**Proteome of cultured human aortic endothelial cells [1-373 of 8593]**

Endothelial cells isolated from human aorta were grown in culture and lysed whole for label-free proteomics. These are the untreated cells from a study that compared endothelial cells from several vascular beds, each with and without interferon-gamma, to see how much of the endothelial proteome is organ-specific.

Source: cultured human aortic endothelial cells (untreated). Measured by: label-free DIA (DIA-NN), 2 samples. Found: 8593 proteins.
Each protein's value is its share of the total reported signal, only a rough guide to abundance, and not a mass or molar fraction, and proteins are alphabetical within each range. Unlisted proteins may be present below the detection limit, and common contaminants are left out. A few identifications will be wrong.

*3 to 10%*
gene name	description
ACTB/ACTG1	Actin, cytoplasmic 1
H2BC12/H2BC12L/H2BC5/…	Histone H2B type 1-K
VIM	Vimentin

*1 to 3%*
gene	protein
GAPDH	Glyceraldehyde-3-phosphate dehydrogenase
H2AX/H2AC21	Histone H2AX

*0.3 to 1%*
gene	protein name
ACTG1	Actin, cytoplasmic 2
AHNAK	Neuroblast differentiation-associated protein AHNAK
ANXA2	Annexin A2
ANXA5	Annexin A5
ENO1	Alpha-enolase
H1-5	Histone H1.5
H2AC4/H2AC20/H2AC18/…	Histone H2A type 1-B/E
H3-7	Histone H3-7
H3C1/H3-3A/H3-4/…	Histone H3.1
H4C1	Histone H4
HSPB1	Heat shock protein beta-1
LDHA	L-lactate dehydrogenase A chain
LGALS1	Galectin-1
MIF	Macrophage migration inhibitory factor
PFN1	Profilin-1
PKM	Pyruvate kinase PKM
PPIA	Peptidyl-prolyl cis-trans isomerase A
PPIAL4H/PPIA	Peptidyl-prolyl cis-trans isomerase A-like 4H
RPS27A	Ubiquitin-ribosomal protein eS31 fusion protein
S100A6	Protein S100-A6
TGM2	Protein-glutamine gamma-glutamyltransferase 2
TUBA1C	Tubulin alpha-1C chain
TUBA4A/TUBA1C/TUBA8	Tubulin alpha-4A chain
TUBB	Tubulin beta chain
TUBB8B/TUBB4A/TUBB/…	Tubulin beta 8B
TXNDC5	Thioredoxin domain-containing protein 5
YWHAZ	14-3-3 protein zeta/delta

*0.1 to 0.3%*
gene	protein name
ALDOA	Fructose-bisphosphate aldolase A
ANXA1	Annexin A1
ARHGDIA	Rho GDP-dissociation inhibitor 1
ATP5F1A	ATP synthase F(1) complex subunit alpha, mitochondrial
ATP5F1B	ATP synthase F(1) complex subunit beta, mitochondrial
CALR	Calreticulin
CANX	Calnexin
CAP1	Adenylyl cyclase-associated protein 1
CCT8	T-complex protein 1 subunit theta
CD59	CD59 glycoprotein
CFL1	Cofilin-1
CLIC1	Chloride intracellular channel protein 1
CS	Citrate synthase, mitochondrial
CTSB	Cathepsin B
CTSD	Cathepsin D
EEF1A1/EEF1A1P5	Elongation factor 1-alpha 1
EEF1D	Elongation factor 1-delta
EEF1G	Elongation factor 1-gamma
EEF2	Elongation factor 2
EIF5A/EIF5A2	Eukaryotic translation initiation factor 5A-1
FABP5	Fatty acid-binding protein 5
FAU	Ubiquitin-like FUBI-ribosomal protein eS30 fusion protein
FKBP1A	Peptidyl-prolyl cis-trans isomerase FKBP1A
FLNA	Filamin-A
FN1	Fibronectin
GSTO1	Glutathione S-transferase omega-1
GSTP1	Glutathione S-transferase P
H1-4/H1-3/H1-2	Histone H1.4
HNRNPA2B1	Heterogeneous nuclear ribonucleoproteins A2/B1
HNRNPC	Heterogeneous nuclear ribonucleoproteins C1/C2
HNRNPD	Heterogeneous nuclear ribonucleoprotein D0
HNRNPK	Heterogeneous nuclear ribonucleoprotein K
HNRNPM	Heterogeneous nuclear ribonucleoprotein M
HNRNPU	Heterogeneous nuclear ribonucleoprotein U
HSP90AB1	Heat shock protein HSP 90-beta
HSP90B1	Endoplasmin
HSPA5	Endoplasmic reticulum chaperone BiP
HSPA8	Heat shock cognate 71 kDa protein
HSPD1	60 kDa heat shock protein, mitochondrial
HSPE1	10 kDa heat shock protein, mitochondrial
HSPG2	Basement membrane-specific heparan sulfate proteoglycan core protein
ITGB1	Integrin beta-1
LAMP1	Lysosome-associated membrane glycoprotein 1
LAMP2	Lysosome-associated membrane glycoprotein 2
LDHB	L-lactate dehydrogenase B chain
LMNA	Prelamin-A/C
MDH2	Malate dehydrogenase, mitochondrial
MSN	Moesin
MVP	Major vault protein
MYH9	Myosin-9
MYL12B/MYL12A	Myosin regulatory light chain 12B
MYL6	Myosin light polypeptide 6
MYL9	Myosin regulatory light polypeptide 9
NCL	Nucleolin
NPM1	Nucleophosmin
P4HB	Protein disulfide-isomerase
PDIA3	Protein disulfide-isomerase A3
PDLIM1	PDZ and LIM domain protein 1
PGAM1	Phosphoglycerate mutase 1
PGAM2/PGAM1	Phosphoglycerate mutase 2
PGD	6-phosphogluconate dehydrogenase, decarboxylating
PGK1	Phosphoglycerate kinase 1
PPIB	Peptidyl-prolyl cis-trans isomerase B
PRDX1	Peroxiredoxin-1
PRDX6	Peroxiredoxin-6
PSAP	Prosaposin
PTGES3	Prostaglandin E synthase 3
PTMA	Prothymosin alpha
RAN	GTP-binding nuclear protein Ran
RCN1	Reticulocalbin-1
RHOC/RHOA	Rho-related GTP-binding protein RhoC
RPL10A	Large ribosomal subunit protein uL1
RPL12	Large ribosomal subunit protein uL11
RPL13	Large ribosomal subunit protein eL13
RPL18	Large ribosomal subunit protein eL18
RPL19	Large ribosomal subunit protein eL19
RPL22	Large ribosomal subunit protein eL22
RPL23A	Large ribosomal subunit protein uL23
RPL26/RPL26L1	Large ribosomal subunit protein uL24
RPL27	Large ribosomal subunit protein eL27
RPL27A	Large ribosomal subunit protein uL15
RPL34	Large ribosomal subunit protein eL34
RPL36	Large ribosomal subunit protein eL36
RPL4	Large ribosomal subunit protein uL4
RPL6	Large ribosomal subunit protein eL6
RPL7	Large ribosomal subunit protein uL30
RPLP1	Large ribosomal subunit protein P1
RPLP2	Large ribosomal subunit protein P2
RPS13	Small ribosomal subunit protein uS15
RPS14	Small ribosomal subunit protein uS11
RPS16	Small ribosomal subunit protein uS9
RPS18	Small ribosomal subunit protein uS13
RPS25	Small ribosomal subunit protein eS25
RPS3	Small ribosomal subunit protein uS3
RPS3A	Small ribosomal subunit protein eS1
RPS4Y1/RPS4X/RPS4Y2	Small ribosomal subunit protein eS4, Y isoform 1
RPS6	Small ribosomal subunit protein eS6
RPS8	Small ribosomal subunit protein eS8
RPS9	Small ribosomal subunit protein uS4
RPSA	Small ribosomal subunit protein uS2
RTN4	Reticulon-4
S100A10	Protein S100-A10
SET	Protein SET
SLC25A5	ADP/ATP translocase 2
SRSF3	Serine/arginine-rich splicing factor 3
TAGLN2	Transgelin-2
THBS1	Thrombospondin-1
TKT	Transketolase
TMSB10	Thymosin beta-10
TMSB4X	Thymosin beta-4
TPI1	Triosephosphate isomerase
TPM3	Tropomyosin alpha-3 chain
TPP1	Tripeptidyl-peptidase 1
TUBAL3/TUBA4A/TUBA1C/…	Tubulin alpha chain-like 3
VAT1	Synaptic vesicle membrane protein VAT-1 homolog
VCP	Transitional endoplasmic reticulum ATPase
VWF	von Willebrand factor
WDR1	WD repeat-containing protein 1

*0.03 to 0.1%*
gene	name
ABR	Active breakpoint cluster region-related protein
ACLY	ATP-citrate synthase
ACOT7	Cytosolic acyl coenzyme A thioester hydrolase
ACTN1	Alpha-actinin-1
ACTN4	Alpha-actinin-4
ACTR2	Actin-related protein 2
ACTR3	Actin-related protein 3
AKR1B1	Aldo-keto reductase family 1 member B1
ALG2	Alpha-1,3/1,6-mannosyltransferase ALG2
ANP32A	Acidic leucine-rich nuclear phosphoprotein 32 family member A
ANP32B	Acidic leucine-rich nuclear phosphoprotein 32 family member B
ANPEP	Aminopeptidase N
ANXA6	Annexin A6
ARCN1	Coatomer subunit delta
ARHGDIB	Rho GDP-dissociation inhibitor 2
ARPC3	Actin-related protein 2/3 complex subunit 3
ARPC4	Actin-related protein 2/3 complex subunit 4
ATP5ME	ATP synthase F(0) complex subunit e, mitochondrial
ATP5MG	ATP synthase F(0) complex subunit g, mitochondrial
BANF1	Barrier-to-autointegration factor
CALU	Calumenin
CAPN2	Calpain-2 catalytic subunit
CAPNS1	Calpain small subunit 1
CAV1	Caveolin-1
CAVIN1	Caveolae-associated protein 1
CAVIN2	Caveolae-associated protein 2
CCT2	T-complex protein 1 subunit beta
CCT3	T-complex protein 1 subunit gamma
CCT4	T-complex protein 1 subunit delta
CCT5	T-complex protein 1 subunit epsilon
CCT6A	T-complex protein 1 subunit zeta
CCT7	T-complex protein 1 subunit eta
CD63	CD63 antigen
CD9	CD9 antigen
CDC37	Hsp90 co-chaperone Cdc37
CKAP4	Cytoskeleton-associated protein 4
CLIC4	Chloride intracellular channel protein 4
CLTC	Clathrin heavy chain 1
CMPK1	UMP-CMP kinase
COL18A1	Collagen alpha-1(XVIII) chain
COX4I1	Cytochrome c oxidase subunit 4 isoform 1, mitochondrial
CTSC	Dipeptidyl peptidase 1
DBI	Acyl-CoA-binding protein
DDOST	Dolichyl-diphosphooligosaccharide--protein glycosyltransferase 48 kDa subunit
DDT	D-dopachrome decarboxylase
DHX9	ATP-dependent RNA helicase A
DPYSL2	Dihydropyrimidinase-related protein 2
DYNC1H1	Cytoplasmic dynein 1 heavy chain 1
EEF1B2	Elongation factor 1-beta
EHD2	EH domain-containing protein 2
EIF4A1	Eukaryotic initiation factor 4A-I
ERH	Enhancer of rudimentary homolog
ERP29	Endoplasmic reticulum resident protein 29
FABP4	Fatty acid-binding protein, adipocyte
FKBP10	Peptidyl-prolyl cis-trans isomerase FKBP10
FLNB	Filamin-B
FSCN1	Fascin
GANAB	Neutral alpha-glucosidase AB
GDI2	Rab GDP dissociation inhibitor beta
GLO1	Lactoylglutathione lyase
GNAI2	Guanine nucleotide-binding protein G(i) subunit alpha-2
GNS	N-acetylglucosamine-6-sulfatase
GPI	Glucose-6-phosphate isomerase
GPX1	Glutathione peroxidase 1
H1-2	Histone H1.2
H2BC20P/H2BC19P	Putative histone H2B type 2-C
HADHB	Trifunctional enzyme subunit beta, mitochondrial
HHIP	Hedgehog-interacting protein
HINT1	Adenosine 5'-monophosphoramidase HINT1
HMGA1	High mobility group protein HMG-I/HMG-Y
HMGB1	High mobility group protein B1
HNRNPA1/HNRNPA1L2	Heterogeneous nuclear ribonucleoprotein A1
HNRNPA3	Heterogeneous nuclear ribonucleoprotein A3
HNRNPDL	Heterogeneous nuclear ribonucleoprotein D-like
HNRNPH1	Heterogeneous nuclear ribonucleoprotein H
HSP90AA1	Heat shock protein HSP 90-alpha
HSPA6	Heat shock 70 kDa protein 6
HSPA9	Stress-70 protein, mitochondrial
ILF3	Interleukin enhancer-binding factor 3
ILVBL	2-hydroxyacyl-CoA lyase 2
ITGA5	Integrin alpha-5
KCTD12	BTB/POZ domain-containing protein KCTD12
KPNB1	Importin subunit beta-1
KRT7	Keratin, type II cytoskeletal 7
LASP1	LIM and SH3 domain protein 1
LMAN2	Vesicular integral-membrane protein VIP36
LRRC59	Leucine-rich repeat-containing protein 59
MACROH2A1	Core histone macro-H2A.1
MAP4	Microtubule-associated protein 4
MCAM	Cell surface glycoprotein MUC18
MDH1	Malate dehydrogenase, cytoplasmic
MGP	Matrix Gla protein
MMRN1	Multimerin-1
MT-CO2	Cytochrome c oxidase subunit 2
NAMPT	Nicotinamide phosphoribosyltransferase
NANS	N-acetylneuraminate-9-phosphate synthase
NES	Nestin
NME2P1/NME2	Putative nucleoside diphosphate kinase
NPC2	NPC intracellular cholesterol transporter 2
NUTF2	Nuclear transport factor 2
PAFAH1B2	Platelet-activating factor acetylhydrolase IB subunit alpha2
PARK7	Parkinson disease protein 7
PCBP1	Poly(rC)-binding protein 1
PCBP3/PCBP1/PCBP2	Poly(rC)-binding protein 3
PDIA4	Protein disulfide-isomerase A4
PDIA6	Protein disulfide-isomerase A6
PECAM1	Platelet endothelial cell adhesion molecule
PHB1	Prohibitin 1
PHB2	Prohibitin-2
PLEC	Plectin
PLS3	Plastin-3
PNP	Purine nucleoside phosphorylase
PPA1	Inorganic pyrophosphatase
PPP2R1A	Serine/threonine-protein phosphatase 2A 65 kDa regulatory subunit A alpha isoform
PRCP	Lysosomal Pro-X carboxypeptidase
PRDX2	Peroxiredoxin-2
PRDX3	Thioredoxin-dependent peroxide reductase, mitochondrial
PRDX5	Peroxiredoxin-5, mitochondrial
PRKCSH	Glucosidase 2 subunit beta
PROCR	Endothelial protein C receptor
PSMA1	Proteasome subunit alpha type-1
PSMA7	Proteasome subunit alpha type-7
PSMB2	Proteasome subunit beta type-2
PSMC1	26S proteasome regulatory subunit 4
PSME1	Proteasome activator complex subunit 1
PTBP1	Polypyrimidine tract-binding protein 1
PTMS	Parathymosin
RAB7A	Ras-related protein Rab-7a
RAC1	Ras-related C3 botulinum toxin substrate 1
RAC3/RAC1	Ras-related C3 botulinum toxin substrate 3
RACK1	Small ribosomal subunit protein RACK1
RAP1A	Ras-related protein Rap-1A
RNH1	Ribonuclease inhibitor
RPL10	Large ribosomal subunit protein uL16
RPL11	Large ribosomal subunit protein uL5
RPL13A	Large ribosomal subunit protein uL13
RPL14	Large ribosomal subunit protein eL14
RPL15	Large ribosomal subunit protein eL15
RPL17	Large ribosomal subunit protein uL22
RPL21	Large ribosomal subunit protein eL21
RPL23	Large ribosomal subunit protein uL14
RPL24	Large ribosomal subunit protein eL24
RPL28	Large ribosomal subunit protein eL28
RPL29	Large ribosomal subunit protein eL29
RPL3	Large ribosomal subunit protein uL3
RPL30	Large ribosomal subunit protein eL30
RPL31	Large ribosomal subunit protein eL31
RPL32	Large ribosomal subunit protein eL32
RPL35	Large ribosomal subunit protein uL29
RPL35A	Large ribosomal subunit protein eL33
RPL38	Large ribosomal subunit protein eL38
RPL39/RPL39P5	Large ribosomal subunit protein eL39
RPL5	Large ribosomal subunit protein uL18
RPL7A	Large ribosomal subunit protein eL8
RPL8	Large ribosomal subunit protein uL2
RPL9	Large ribosomal subunit protein uL6
RPLP0	Large ribosomal subunit protein uL10
RPN1	Dolichyl-diphosphooligosaccharide--protein glycosyltransferase subunit 1
RPS10	Small ribosomal subunit protein eS10
RPS12	Small ribosomal subunit protein eS12
RPS15	Small ribosomal subunit protein uS19
RPS15A	Small ribosomal subunit protein uS8
RPS17	Small ribosomal subunit protein eS17
RPS19	Small ribosomal subunit protein eS19
RPS2	Small ribosomal subunit protein uS5
RPS20	Small ribosomal subunit protein uS10
RPS21	Small ribosomal subunit protein eS21
RPS26	Small ribosomal subunit protein eS26
RPS27/RPS27L	Small ribosomal subunit protein eS27
RPS28	Small ribosomal subunit protein eS28
RPS4X	Small ribosomal subunit protein eS4, X isoform
RPS5	Small ribosomal subunit protein uS7
RPS7	Small ribosomal subunit protein eS7
S100A11	Protein S100-A11
SCARB2	Lysosome membrane protein 2
SEC22B	Vesicle-trafficking protein SEC22b
SEPTIN2	Septin-2
SERPINE1	Plasminogen activator inhibitor 1
SERPINH1	Serpin H1
SFPQ	Splicing factor, proline- and glutamine-rich
SH3BGRL3	SH3 domain-binding glutamic acid-rich-like protein 3
SLC25A3	Solute carrier family 25 member 3
SLC25A6	ADP/ATP translocase 3
SND1	Staphylococcal nuclease domain-containing protein 1
SNRPE	Small nuclear ribonucleoprotein E
SNU13	NHP2-like protein 1
SOD1	Superoxide dismutase [Cu-Zn]
SPARC	SPARC
SRA1	Steroid receptor RNA activator 1
SRI	Sorcin
SRSF1	Serine/arginine-rich splicing factor 1
SSR1	Translocon-associated protein subunit alpha
SSR4	Translocon-associated protein subunit delta
ST13	Hsc70-interacting protein
STIP1	Stress-induced-phosphoprotein 1
STMN1	Stathmin
STOM	Stomatin
SURF4	Surfeit locus protein 4
TALDO1	Transaldolase
TCP1	T-complex protein 1 subunit alpha
TLN1	Talin-1
TPM4	Tropomyosin alpha-4 chain
TRIM28	Transcription intermediary factor 1-beta
TUBA3E	Tubulin alpha-3E chain
TUBB4A/TUBB4B	Tubulin beta-4A chain
TUBB6	Tubulin beta-6 chain
TXN	Thioredoxin
TXNDC17	Thioredoxin domain-containing protein 17
UBA1	Ubiquitin-like modifier-activating enzyme 1
UBE2I	SUMO-conjugating enzyme UBC9
UBE2N	Ubiquitin-conjugating enzyme E2 N
UBE2V1	Ubiquitin-conjugating enzyme E2 variant 1
UCHL1	Ubiquitin carboxyl-terminal hydrolase isozyme L1
VCL	Vinculin
VDAC1	Non-selective voltage-gated ion channel VDAC1
VDAC2	Non-selective voltage-gated ion channel VDAC2
XPNPEP3	Xaa-Pro aminopeptidase 3
XRCC5	X-ray repair cross-complementing protein 5
XRCC6	X-ray repair cross-complementing protein 6
YWHAB	14-3-3 protein beta/alpha
YWHAE	14-3-3 protein epsilon
YWHAG	14-3-3 protein gamma
ZYX	Zyxin

Histones, cytoplasmic actin, vimentin and glycolytic enzymes such as GAPDH and alpha-enolase head the list, as is usual for proliferating cultured cells. Galectin-1, annexin A2 and transglutaminase 2, which are abundant in cultured endothelium, also rank highly. The entry labelled smooth muscle actin shares most of its peptides with the cytoplasmic actins, so it should not be read as evidence of smooth muscle cells.